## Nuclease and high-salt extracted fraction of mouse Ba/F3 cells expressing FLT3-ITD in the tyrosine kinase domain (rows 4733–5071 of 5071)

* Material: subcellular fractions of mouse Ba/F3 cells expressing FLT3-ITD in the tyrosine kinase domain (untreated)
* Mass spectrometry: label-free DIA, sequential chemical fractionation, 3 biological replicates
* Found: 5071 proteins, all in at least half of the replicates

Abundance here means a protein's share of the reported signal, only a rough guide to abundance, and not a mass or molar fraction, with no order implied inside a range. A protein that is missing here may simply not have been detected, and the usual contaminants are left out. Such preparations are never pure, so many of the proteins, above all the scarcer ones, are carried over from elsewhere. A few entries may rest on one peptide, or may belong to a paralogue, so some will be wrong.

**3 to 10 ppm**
* Actin-related protein 3B (Actr3b)
* Aminoacylase-1 (Acy1)
* Activator of 90 kDa heat shock protein ATPase homolog 2 (Ahsa2)
* A-kinase anchor protein 8-like (Akap8l)
* Aflatoxin B1 aldehyde reductase member 2 (Akr7a2)
* Ankyrin repeat domain-containing protein 13A (Ankrd13a)
* Annexin A3 (Anxa3)
* AP-1 complex subunit sigma-3 (Ap1s3)
* AP-5 complex subunit zeta-1 (Ap5z1)
* DNA dC->dU-editing enzyme APOBEC-3 (Apobec3)
* Rho GTPase-activating protein 28 (Arhgap28)
* AT-rich interactive domain-containing protein 5A (Arid5a)
* V-type proton ATPase subunit G 1 (Atp6v1g1)
* Atp8b4
* UDP-GalNAc:beta-1,3-N-acetylgalactosaminyltransferase 2 (B3galnt2)
* BAG family molecular chaperone regulator 4 (Bag4)
* Apoptosis regulator BAX (Bax)
* Bcl-2-like protein 1 (Bcl2l1)
* BRCA1-associated protein (Brap)
* Mitotic checkpoint serine/threonine-protein kinase BUB1 (Bub1)
* Caspase recruitment domain-containing protein 9 (Card9)
* Protein CASC3 (Casc3)
* Coiled-coil domain-containing protein 88B (Ccdc88b)
* G1/S-specific cyclin-E2 (Ccne2)
* Cyclin-dependent kinase 19 (Cdk19)
* Centromere protein H (Cenph)
* Centromere protein K (Cenpk)
* Centrosome-associated protein CEP250 (Cep250)
* Carbohydrate sulfotransferase 11 (Chst11)
* Dual specificity protein kinase CLK4 (Clk4)
* Protein CLN8 (Cln8)
* COX assembly mitochondrial protein homolog (Cmc1)
* COMM domain-containing protein 4 (Commd4)
* NADPH-dependent 3-demethoxyubiquinone 3-hydroxylase, mitochondrial (Coq7)
* Cytochrome c oxidase assembly protein COX14 (Cox14)
* Quinone oxidoreductase (Cryz)
* ATP-dependent RNA helicase DDX3Y (Ddx3y)
* Diacylglycerol kinase gamma (Dgkg)
* Divergent protein kinase domain 1B (Dipk1b)
* DnaJ homolog subfamily C member 25 (Dnajc25)
* Band 4.1-like protein 5 (Epb41l5)
* Erich1
* Exocyst complex component 6B (Exoc6b)
* Protein FAM117B (Fam117b)
* Constitutive coactivator of peroxisome proliferator-activated receptor gamma (Fam120b)
* Protein FAM185A (Fam185a)
* Protein FAM193A (Fam193a)
* Protein FAM210B, mitochondrial (Fam210b)
* F-box/LRR-repeat protein 20 (Fbxl20)
* F-box only protein 5 (Fbxo5)
* F-box only protein 6 (Fbxo6)
* F-box/WD repeat-containing protein 11 (Fbxw11)
* Protein fem-1 homolog B (Fem1b)
* Glycerophosphodiester phosphodiesterase 1 (Gde1)
* GRB10-interacting GYF protein 1 (Gigyf1)
* Growth factor receptor-bound protein 7 (Grb7)
* General transcription factor 3C polypeptide 6 (Gtf3c6)
* Interferon-induced very large GTPase 1 (Gvin1)
* HAUS augmin-like complex subunit 1 (Haus1)
* HAUS augmin-like complex subunit 4 (Haus4)
* HAUS augmin-like complex subunit 8 (Haus8)
* Hectd4
* Heat shock-related 70 kDa protein 2 (Hspa2)
* Intercellular adhesion molecule 1 (Icam1)
* Interferon-stimulated gene 20 kDa protein (Isg20)
* Integrin alpha-V (Itgav)
* Krueppel-like factor 16 (Klf16)
* Kelch-like protein 18 (Klhl18)
* Kelch-like protein 22 (Klhl22)
* Killer cell lectin-like receptor subfamily B member 1F (Klrb1f)
* Krev interaction trapped protein 1 (Krit1)
* Larp1b
* Galectin-9 (Lgals9)
* Protein lin-52 homolog (Lin52)
* Leukocyte-specific transcript 1 protein (Lst1)
* Mediator of RNA polymerase II transcription subunit 31 (Med31)
* Alpha-1,3-mannosyl-glycoprotein 4-beta-N-acetylglucosaminyltransferase A (Mgat4a)
* Methylmalonic aciduria type A homolog, mitochondrial (Mmaa)
* Motile sperm domain-containing protein 3 (Mospd3)
* Magnesium transporter MRS2 homolog, mitochondrial (Mrs2)
* Bifunctional heparan sulfate N-deacetylase/N-sulfotransferase 2 (Ndst2)
* Magnesium transporter NIPA1 (Nipa1)
* Nucleoside diphosphate kinase, mitochondrial (Nme4)
* Nuclear receptor subfamily 2 group F member 6 (Nr2f6)
* Cytosolic purine 5'-nucleotidase (Nt5c2)
* Oxysterol-binding protein-related protein 5 (Osbpl5)
* Serine/threonine-protein kinase PAK 4 (Pak4)
* Pannexin-1 (Panx1)
* Membrane progestin receptor beta (Paqr8)
* Serine/threonine-protein kinase PDIK1L (Pdik1l)
* [Pyruvate dehydrogenase [acetyl-transferring]]-phosphatase 1, mitochondrial (Pdp1)
* Pfdn4
* Phosphoinositide 3-kinase adapter protein 1 (Pik3ap1)
* Phosphatidylinositol 5-phosphate 4-kinase type-2 gamma (Pip4k2c)
* Serine/threonine-protein kinase N2 (Pkn2)
* Protein O-mannosyl-transferase 2 (Pomt2)
* Protein phosphatase 1 regulatory subunit 7 (Ppp1r7)
* Serine/threonine-protein phosphatase 2A 56 kDa regulatory subunit epsilon isoform (Ppp2r5e)
* Tyrosine-protein phosphatase non-receptor type 23 (Ptpn23)
* Sulfhydryl oxidase 1 (Qsox1)
* Ras-related protein Rab-12 (Rab12)
* Retroelement silencing factor 1 (Resf1)
* E3 ubiquitin-protein ligase RMND5A (Rmnd5a)
* E3 ubiquitin-protein ligase RNF168 (Rnf168)
* E3 ubiquitin-protein ligase RNF4 (Rnf4)
* AP-4 complex accessory subunit RUSC1 (Rusc1)
* Scavenger receptor class B member 1 (Scarb1)
* SEC23-interacting protein (Sec23ip)
* Scm-like with four MBT domains protein 1 (Sfmbt1)
* NAD-dependent protein lipoamidase sirtuin-4, mitochondrial (Sirt4)
* SKA complex subunit 3 (Ska3)
* Slc9a3r2
* Sodium/hydrogen exchanger 8 (Slc9a8)
* Sorting nexin-16 (Snx16)
* Srp54c
* Single-stranded DNA-binding protein 3 (Ssbp3)
* Sssca1
* AMSH-like protease (Stambpl1)
* Transcriptional adapter 2-alpha (Tada2a)
* Tatdn2
* Carabin (Tbc1d10c)
* T-complex protein 11-like protein 2 (Tcp11l2)
* G/T mismatch-specific thymine DNA glycosylase (Tdg)
* Terminal nucleotidyltransferase 5A (Tent5a)
* Peroxynitrite isomerase THAP4 (Thap4)
* Membralin (Tmem259)
* Protein O-mannosyl-transferase TMEM260 (Tmem260)
* Transmembrane and ubiquitin-like domain-containing protein 1 (Tmub1)
* E3 ubiquitin-protein ligase TRIM32 (Trim32)
* Tetratricopeptide repeat protein 33 (Ttc33)
* Tetratricopeptide repeat protein 9C (Ttc9c)
* Ubiquitin-like protein 4A (Ubl4a)
* Ubiquinol-cytochrome-c reductase complex assembly factor 3 (Uqcc3)
* Ubiquitin carboxyl-terminal hydrolase 45 (Usp45)
* Prefoldin subunit 3 (Vbp1)
* Zinc finger BED domain-containing protein 4 (Zbed4)
* Zbtb12
* rRNA N(6)-adenosine-methyltransferase ZCCHC4 (Zcchc4)
* Zfp236
* Zfp53
* Zfp839
* Box C/D snoRNA protein 1 (Znhit6)
* Zinc finger SWIM domain-containing protein 1 (Zswim1)

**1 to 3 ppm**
* 1700017B05Rik
* ATP-binding cassette sub-family F member 3 (Abcf3)
* ATP-binding cassette sub-family G member 1 (Abcg1)
* Actin, cytoplasmic 1 (Actb)
* Adenylate cyclase type 7 (Adcy7)
* Adenylosuccinate lyase (Adsl)
* UDP-N-acetylglucosamine transferase subunit ALG14 (Alg14)
* Ankyrin repeat domain-containing protein 6 (Ankrd6)
* AP-5 complex subunit beta-1 (Ap5b1)
* Amyloid beta precursor like protein 2 (Aplp2)
* Arf-GAP with Rho-GAP domain, ANK repeat and PH domain-containing protein 3 (Arap3)
* Arhgap9
* Autophagy-related protein 13 (Atg13)
* Autophagy-related protein 9A (Atg9a)
* Phospholipid-transporting ATPase 11C (Atp11c)
* Transcription regulator protein BACH1 (Bach1)
* Protein bicaudal D homolog 1 (Bicd1)
* Bridging integrator 3 (Bin3)
* Biogenesis of lysosome-related organelles complex 1 subunit 1 (Bloc1s1)
* Biogenesis of lysosome-related organelles complex 1 subunit 6 (Bloc1s6)
* BSD domain-containing protein 1 (Bsdc1)
* Bone marrow stromal antigen 2 (Bst2)
* Protein CBFA2T2 (Cbfa2t2)
* Ccdc28a
* Cyclin-dependent kinase inhibitor 1B (Cdkn1b)
* Centrosomal protein of 76 kDa (Cep76)
* Protein capicua homolog (Cic)
* C-type lectin domain family 4 member E (Clec4e)
* Calsyntenin-1 (Clstn1)
* Metal transporter CNNM2 (Cnnm2)
* Conserved oligomeric Golgi complex subunit 1 (Cog1)
* Conserved oligomeric Golgi complex subunit 2 (Cog2)
* Cytokine receptor-like factor 2 (Crlf2)
* Cystatin-F (Cst7)
* C-X-C chemokine receptor type 4 (Cxcr4)
* Lysosomal membrane ascorbate-dependent ferrireductase CYB561A3 (Cyb561a3)
* Cytohesin-4 (Cyth4)
* Disheveled-associated activator of morphogenesis 1 (Daam1)
* Phospholipase DDHD1 (Ddhd1)
* Dennd4a
* Putative ATP-dependent RNA helicase DHX57 (Dhx57)
* DnaJ homolog subfamily C member 5 (Dnajc5)
* Dolichol kinase (Dolk)
* Protein DOP1A (Dop1a)
* RNA/RNP complex-1-interacting phosphatase (Dusp11)
* Transcription factor E2F8 (E2f8)
* Structure-specific endonuclease subunit EME1 (Eme1)
* Fanconi anemia core complex-associated protein 100 (Faap100)
* Protein FAM168A (Fam168a)
* Fanconi anemia group C protein homolog (Fancc)
* Fance
* Fanconi anemia group G protein homolog (Fancg)
* E3 ubiquitin-protein ligase FANCL (Fancl)
* FAST kinase domain-containing protein 1, mitochondrial (Fastkd1)
* Friend virus susceptibility protein 1 (Fv1)
* GRB2-associated-binding protein 2 (Gab2)
* GA-binding protein subunit beta-1 (Gabpb1)
* Flap endonuclease GEN homolog 1 (Gen1)
* Zinc finger protein GLI2 (Gli2)
* RAB6-interacting golgin (Gorab)
* Metabotropic glutamate receptor 1 (Grm1)
* Maleylacetoacetate isomerase (Gstz1)
* Transcription factor IIIA (Gtf3a)
* Glucoside xylosyltransferase 1 (Gxylt1)
* Hematopoietically-expressed homeobox protein Hhex (Hhex)
* Homer protein homolog 3 (Homer3)
* Checkpoint protein HUS1 (Hus1)
* Intraflagellar transport protein 20 homolog (Ift20)
* Insulin receptor (Insr)
* IQ motif and SEC7 domain-containing protein 1 (Iqsec1)
* Inter-alpha-trypsin inhibitor heavy chain H5 (Itih5)
* Inositol 1,4,5-trisphosphate receptor-interacting protein-like 2 (Itpripl2)
* Jun dimerization protein 2 (Jdp2)
* Kcnk5
* Potassium voltage-gated channel subfamily KQT member 5 (Kcnq5)
* Ragulator complex protein LAMTOR3 (Lamtor3)
* Leucine-rich repeat-containing protein 41 (Lrrc41)
* Protein LTV1 homolog (Ltv1)
* T-lymphocyte surface antigen Ly-9 (Ly9)
* MAP/microtubule affinity-regulating kinase 3 (Mark3)
* Microfibril-associated glycoprotein 3 (Mfap3)
* Microphthalmia-associated transcription factor (Mitf)
* Muskelin (Mkln1)
* E3 ubiquitin-protein ligase makorin-1 (Mkrn1)
* Max-like protein X (Mlx)
* MMS19 nucleotide excision repair protein homolog (Mms19)
* Protein MON2 homolog (Mon2)
* Maestro heat-like repeat-containing protein family member 1 (Mroh1)
* Methionine-R-sulfoxide reductase B2, mitochondrial (Msrb2)
* Transcription termination factor 4, mitochondrial (Mterf4)
* Myeloid-associated differentiation marker (Myadm)
* Myc target protein 1 (Myct1)
* Myoneurin (Mynn)
* Merlin (Nf2)
* Peptide-N(4)-(N-acetyl-beta-glucosaminyl)asparagine amidase (Ngly1)
* Nischarin (Nisch)
* Deaminated glutathione amidase (Nit1)
* Nucleolar protein 4-like (Nol4l)
* Olfactomedin-4 (Olfm4)
* Protein mono-ADP-ribosyltransferase PARP9 (Parp9)
* Protein PAXX (Paxx)
* Pecanex-like protein 3 (Pcnx3)
* Choline-phosphate cytidylyltransferase A (Pcyt1a)
* Platelet endothelial aggregation receptor 1 (Pear1)
* Phosphatidylinositol 4-phosphate 5-kinase type-1 alpha (Pip5k1a)
* Phosphatidylinositol transfer protein beta isoform (Pitpnb)
* Serine/threonine-protein kinase N1 (Pkn1)
* Pla2g16
* Protein phosphatase 1 regulatory subunit 35 (Ppp1r35)
* Serine/threonine-protein phosphatase 6 regulatory subunit 1 (Ppp6r1)
* Protein preY, mitochondrial (Pyurf)
* Ras-related protein Rab-2B (Rab2b)
* Retinoic acid receptor alpha (Rara)
* DNA-binding protein REPIN1 (Repin1)
* DNA-binding protein RFXANK (Rfxank)
* Rho-related GTP-binding protein RhoH (Rhoh)
* Guanine nucleotide exchange factor subunit RIC1 (Ric1)
* Receptor-interacting serine/threonine-protein kinase 1 (Ripk1)
* E3 ubiquitin-protein ligase RNFT1 (Rnft1)
* RUN and FYVE domain-containing protein 1 (Rufy1)
* RWD domain-containing protein 4 (Rwdd4)
* SAYSvFN domain-containing protein 1 (Saysd1)
* Secretory carrier-associated membrane protein 2 (Scamp2)
* Protein transport protein Sec61 subunit alpha isoform 2 (Sec61a2)
* Selenocysteine insertion sequence-binding protein 2 (Secisbp2)
* Selenocysteine insertion sequence-binding protein 2-like (Secisbp2l)
* Selenoprotein H (Selenoh)
* L-selectin (Sell)
* Semaphorin-4B (Sema4b)
* Sentrin-specific protease 2 (Senp2)
* Selenide, water dikinase 2 (Sephs2)
* Plasminogen activator inhibitor 1 (Serpine1)
* Mitochondrial glutathione transporter SLC25A39 (Slc25a39)
* UDP-N-acetylglucosamine transporter (Slc35a3)
* Solute carrier family 35 member C2 (Slc35c2)
* Zinc transporter ZIP6 (Slc39a6)
* Sodium- and chloride-dependent taurine transporter (Slc6a6)
* Schlafen family member 5 (Slfn5)
* Mothers against decapentaplegic homolog 3 (Smad3)
* Nonsense-mediated mRNA decay factor SMG5 (Smg5)
* U11/U12 small nuclear ribonucleoprotein 25 kDa protein (Snrnp25)
* Sorting nexin-20 (Snx20)
* Sortilin (Sort1)
* Spatacsin (Spg11)
* Sprouty-related, EVH1 domain-containing protein 1 (Spred1)
* Serine/threonine-protein kinase 25 (Stk25)
* CST complex subunit STN1 (Stn1)
* TBC1 domain family member 2B (Tbc1d2b)
* TIMELESS-interacting protein (Tipin)
* E3 ubiquitin-protein ligase TM129 (Tmem129)
* Transmembrane protein 41A (Tmem41a)
* Tumor necrosis factor receptor superfamily member 26 (Tnfrsf26)
* Trinucleotide repeat-containing gene 6A protein (Tnrc6a)
* E3 ubiquitin-protein ligase TRIM41 (Trim41)
* E3 ubiquitin-protein ligase TRIM58 (Trim58)
* TELO2-interacting protein 1 homolog (Tti1)
* Protein tweety homolog 3 (Ttyh3)
* Thioredoxin domain-containing protein 9 (Txndc9)
* Ubiquitin-protein ligase E3B (Ube3b)
* Dicarboxylate carrier UCP2 (Ucp2)
* Uhrf1bp1
* Ubiquitin carboxyl-terminal hydrolase 24 (Usp24)
* Ubiquitin carboxyl-terminal hydrolase 37 (Usp37)
* GATOR2 complex protein WDR24 (Wdr24)
* Zinc finger CCHC domain-containing protein 7 (Zcchc7)
* AN1-type zinc finger protein 6 (Zfand6)
* C2H2-type domain-containing protein (Zfp280b)
* Zfp346
* Zfp971
* Protein zyg-11 homolog B (Zyg11b)

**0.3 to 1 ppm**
* RIKEN cDNA A630001G21 gene (A630001G21Rik)
* AMP deaminase 3 (Ampd3)
* Brefeldin A-inhibited guanine nucleotide-exchange protein 1 (Arfgef1)
* BTB/POZ domain-containing protein 9 (Btbd9)
* Cell division cycle 7-related protein kinase (Cdc7)
* Cilia- and flagella-associated protein 97 (Cfap97)
* Cytosolic iron-sulfur assembly component 2A (Ciao2a)
* Immunoglobulin superfamily DCC subclass member 3 (Igdcc3)
* Leukotriene B4 receptor 1 (Ltb4r)
* Metallothionein-2 (Mt2)
* Ninein (Nin)
* Homeobox protein OTX1 (Otx1)
* DNA polymerase lambda (Poll)
* RUN domain-containing protein 1 (Rundc1)
* Monocarboxylate transporter 7 (Slc16a6)
* Tubulin epsilon and delta complex protein 1 (Tedc1)
* Methylcytosine dioxygenase TET2 (Tet2)
* Tldc1
* Transmembrane channel-like protein 8 (Tmc8)
* Transmembrane protein 176B (Tmem176b)
* TRAF3-interacting protein 1 (Traf3ip1)
* Trafficking protein particle complex subunit 13 (Trappc13)
* USP6 N-terminal-like protein (Usp6nl)
* Zinc finger protein 8 (Znf8)
* E3 ubiquitin-protein ligase ZNRF1 (Znrf1)

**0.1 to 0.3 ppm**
* Transmembrane protein 39A (Tmem39a)